Title: Mesocricetus auratus Pdk2 (Protein-serine/threonine kinase)

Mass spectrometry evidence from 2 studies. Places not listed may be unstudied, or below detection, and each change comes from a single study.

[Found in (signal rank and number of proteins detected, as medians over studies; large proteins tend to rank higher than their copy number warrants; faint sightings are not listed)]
  inferior colliculus	no. 1000 of 5000 (1 study)
  BHK-21 cells	no. 3400 of 7000 (1 study)

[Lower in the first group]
  4 °C cold exposure vs 37 °C [hamster BHK-21 fibroblast cells]: 1.5-fold (n=4)